== Homo sapiens TMEM104 Transmembrane protein 104 ==

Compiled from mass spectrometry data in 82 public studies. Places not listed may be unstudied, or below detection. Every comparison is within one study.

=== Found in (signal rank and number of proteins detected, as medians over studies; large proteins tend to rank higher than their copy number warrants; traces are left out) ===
- cholangiocytes: rank 910 of 7500 (1 study)
- AGS cells: rank 840 of 5200 (2 studies, 830 to 840)
- pancreatic stroma: rank 990 of 5300 (1 study)
- exocrine pancreas parenchyma: rank 2000 of 5900 (1 study)
- hepatic stellate cells: rank 2100 of 6400 (1 study)
- skin fibroblasts: rank 2100 of 5000 (2 studies, 2000 to 2100)
- melanoma: rank 2700 of 7300 (1 study)
- hepatocyte-like cells: rank 2000 of 3300 (1 study)
- dermal fibroblasts: rank 2900 of 7100 (2 studies, 1900 to 3900)
- CD4+ T cells: rank 3100 of 7700 (1 study)
- iPSC-derived macrophages: rank 3400 of 9100 (1 study)
- SaOS-2 cells: rank 3000 of 7000 (1 study)
- microglia: rank 3100 of 7200 (1 study)
- differentiated neural progenitor cells: rank 2900 of 5900 (1 study)
- iPSC-derived astrocytes: rank 3200 of 6900 (2 studies, 3100 to 3200)
- granulosa cells: rank 3000 of 5700 (1 study)
- monocyte-derived macrophages: rank 3100 of 5800 (2 studies, 2200 to 4000)
- MIA PaCa-2 cells: rank 3800 of 8600 (1 study)
- valve interstitial cells: rank 3600 of 7600 (1 study)
- IMR-90 cells: rank 3600 of 7500 (1 study)
- cardiac endothelial cells: rank 3900 of 8400 (1 study)
- fibroblasts: rank 3400 of 6100 (2 studies, 2000 to 4800)
- blood neutrophils: rank 3300 of 5000 (1 study)
- HEK293 cells: rank 4100 of 7800 (4 studies, 3500 to 4400)
- kidney endothelial cells: rank 4300 of 8500 (1 study)
- blood outgrowth endothelial cells: rank 4300 of 8300 (1 study)
- lung endothelial cells: rank 4400 of 8500 (1 study)
- aortic endothelial cells: rank 4500 of 8600 (1 study)
- liver endothelial cells: rank 4500 of 8400 (1 study)
- brain endothelial cells: rank 4600 of 8500 (1 study)
- HT-29 cells: rank 5100 of 9400 (2 studies, 4000 to 6200)
- glioma stem cells: rank 4500 of 7000 (1 study)
- CD8+ CAR-T cells: rank 4400 of 6400 (1 study)
- HUVEC: rank 5300 of 8900 (2 studies, 4700 to 5800)
- MV4-11 cells: rank 4800 of 7400 (3 studies, 4000 to 5400)
- PC-3 cells: rank 5000 of 7900 (2 studies, 3800 to 6200)
- PSN1 cells: rank 5300 of 8900 (1 study)
- N/TERT-1 keratinocytes: rank 4700 of 6900 (1 study)
- liver sinusoidal endothelial cells: rank 4600 of 6800 (1 study)
- HCT116 cells: rank 5000 of 7900 (2 studies, 4600 to 5400)
- endothelial colony forming cells: rank 5300 of 8300 (1 study)
- H441 cells: rank 5000 of 7600 (1 study)
- A549 cells: rank 5400 of 8700 (2 studies, 5300 to 5600)
- Flp-In T-REx 293 cells: rank 5400 of 8300 (1 study)
- MEL202 R625G-DEG cells: rank 5300 of 7900 (1 study)
- Merkel cell carcinoma xenograft tumor (Homo sapiens with Mus musculus): rank 6400 of 11000 (1 study)
- cultured cancer cells: rank 5600 of 8300 (1 study)
- SK-MEL-28 cells: rank 6500 of 11000 (1 study)
- MDA-MB-231 cells: rank 6100 of 9400 (1 study)
- T-REx-293 cells: rank 6200 of 8900 (1 study)

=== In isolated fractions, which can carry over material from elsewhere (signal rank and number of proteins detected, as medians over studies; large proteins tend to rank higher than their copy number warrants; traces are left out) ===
- A549 cells, late endosomes (Homo sapiens with Influenza A virus): rank 400 of 7200 (1 study)
- A549 cells, early endosomes (Homo sapiens with Influenza A virus): rank 1300 of 7400 (1 study)

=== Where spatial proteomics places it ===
- mitochondrion (UniProt gives membrane): SGBS adipocytes

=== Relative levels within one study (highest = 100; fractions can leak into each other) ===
- thyroid cancer cells 100, central nervous system cancer cell lines 82, skin cancer cell lines 64, soft tissue cancer cell lines 54, down to haematopoietic and lymphoid cancer cell lines 34
- BT-549 cells 100, HCC1187 cells 59, HCC1937 cells 51, HCC1954 cells 48, down to MCF7 cells 36
- MDA-MB-157 cells 100, HCC1419 cells 89, BT-20 cells 42, HCC1143 cells 39, down to MCF7 cells 27
- hepatic stellate cells 100, liver sinusoidal endothelial cells 13, Kupffer cells 12
- COG-LL-355h cells 100, TALL-104 cells 85, Kasumi-10 cells 76, MOLT-13 cells 46, down to HAL-01 cells 17
- CAL-33 cells 100, Jurkat cells 74, SK-N-AS cells 54, HEK293T cells 46

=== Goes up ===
- cultured human cells | FBL knockdown vs scrambled control, 96 h | 1.6-fold (n=3)
- cultured human cells | STM METTL3 inhibitor vs DMSO | 1.4-fold (n=4)
- human HCC827 lung adenocarcinoma cells | gefitinib-resistant HCC827/GR vs parental HCC827 | 1.8-fold (n=3)
- human HEK293 wild-type cells | hypoxia (1% O2, 1 week) vs normoxia (21% O2) | 1.7-fold (n=3)
- H9 human embryonic stem cells differentiating into induced neurons by NGN2 induction | day 1 vs day 0 of neuronal differentiation | 1.6-fold (n=2)
- H9 human embryonic stem cells differentiating into induced neurons by NGN2 induction | day 2 vs day 0 of neuronal differentiation | 2.1-fold (n=2)
- H9 human embryonic stem cells differentiating into induced neurons by NGN2 induction | day 4 vs day 0 of neuronal differentiation | 1.9-fold (n=2)
- H9 human embryonic stem cells differentiating into induced neurons by NGN2 induction | day 6 vs day 0 of neuronal differentiation | 2-fold (n=2); this study has 3 more such comparisons
- human iPSC-derived cells carrying doxycycline-inducible NGN2, cultured feeder-free | day 14 of neuronal induction vs undifferentiated iPSCs | 1.7-fold (n=3)
- human induced pluripotent stem cells differentiated into keratinocytes in culture | day 17 of differentiation vs day 0 | 1.7-fold (n=5)
- human KOLF2.1J iPSCs differentiated into neurons in culture | day 3 of neuronal differentiation vs undifferentiated iPSCs | 2.8-fold (n=5)
- human KOLF2.1J iPSCs differentiated into neurons in culture | day 7 of neuronal differentiation vs undifferentiated iPSCs | 2.7-fold (n=5)
- human KOLF2.1J iPSCs differentiated into neurons in culture | day 21 of neuronal differentiation vs undifferentiated iPSCs | 1.8-fold (n=5)
- lysosomes isolated by Lyso-IP from human K562 CRISPRi cells (total lysosomal extract) | MYLIP knockdown vs non-targeting control | 1.5-fold (n=3)
- human MDA-MB-231 breast cancer cells | palbociclib (7 days) vs DMSO, in serum-containing medium | 2.2-fold (n=2)
- human MDA-MB-231 breast cancer cells | palbociclib (7 days) vs DMSO, serum-free medium for the last 24 h | 1.9-fold (n=3)
- human pancreatic ductal adenocarcinoma cells | JWJ-01-306 (5 days) vs DMSO | 1.6-fold (n=3)
- human pancreatic ductal adenocarcinoma cells | sotorasib plus JWJ-01-306 vs sotorasib alone (5 days) | 1.7-fold (n=3)
- human PC3 prostate cancer cells vs human RWPE-1 benign prostate epithelial cells | PC3 prostate cancer cells vs benign RWPE-1 cells, both in MEM | 2-fold (n=3)
- human SH-SY5Y neuroblastoma cells | differentiated vs undifferentiated, wild type | 5.3-fold (n=3)
- human SH-SY5Y neuroblastoma cells | differentiation for 10 days vs undifferentiated, wild type | 1.7-fold (n=3)
- PMA-differentiated human THP-1 macrophages vs human THP-1 cells | PMA-differentiated M0 macrophages vs undifferentiated THP-1 monocytes | 1.6-fold (n=3)

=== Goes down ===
- human 22Rv1 prostate cancer cells vs human RWPE-1 benign prostate epithelial cells | 22Rv1 prostate cancer cells vs benign RWPE-1 cells, both in MEM | quantified only in RWPE-1 MEM (n=3)
- primary human brain astrocytes cultured from healthy cortical tissue | HIV-1 and SARS-CoV-2 co-infection vs mock | 1.4-fold (n=3)
- human Calu-3 cells | SARS-CoV-2 infection (24 h) vs mock | 1.6-fold (n=3)
- cultured human cells (FamC set) | Torin vs DMSO | 1.4-fold (n=4)
- lysosomes purified from human HEK293T cells | LYSET knockout vs wild type | 1.6-fold (n=3)
- immature hepatocytes (day 16 of differentiation) derived from human embryonic stem cells | HNF4A DNA-binding domain deletion vs wild type, at day 16 | 1.8-fold (n=4)
- proliferative early-passage human IMR90 lung fibroblasts | Inflachromene (5 days) vs untreated | 1.5-fold (n=3)
- human induced pluripotent stem cells 201B7 vs human dermal fibroblasts HDF1388 in culture | iPSC 201B7 vs parental dermal fibroblasts | 2.7-fold (n=3)
- lysosomes isolated by Lyso-IP from human K562 CRISPRi cells (total lysosomal extract) | ATP6V1E1 knockdown vs non-targeting control | 1.4-fold (n=3)
- human SH-SY5Y neuroblastoma cells | retinoic acid then retinoic acid plus TPA in 10% FBS for 6 days vs undifferentiated | 1.7-fold (n=3)
- human U251 glioblastoma cells under continuous temozolomide treatment | temozolomide for 6 days vs untreated | 2-fold (n=5)

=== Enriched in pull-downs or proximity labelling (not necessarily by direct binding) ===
- lysosome immunoprecipitations from human 293T cells expressing tagged TMEM192 | TMEM192-3xHA vs TMEM192-2xFLAG IP, in parental cells | quantified only in PAR HA LysoIP (n=4)
- streptavidin pull-downs from human cells with doxycycline-induced NRAS Q61R expression after 14 days of senescence induction | 673A-Ald probe pull-down vs DMSO no-probe control | quantified only in 673A-Ald probe (n=4)

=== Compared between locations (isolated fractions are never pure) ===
- Homo sapiens A549 cells | late vs early endosomes, infected without amphotericin B | 4.8-fold higher (n=3)
- Homo sapiens CD4+ T cells | membrane/organelle fraction vs cytosol, resting cells | 1.8-fold higher (n=3)
- Homo sapiens | cultured fibroblasts vs cultured keratinocytes | quantified only in fibroblasts (n=5)

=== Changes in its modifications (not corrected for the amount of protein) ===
- S120 phosphorylation (Q8NE00): human ML-1 cells | 10% serum (10 min) vs untreated | 2.5-fold lower (n=4)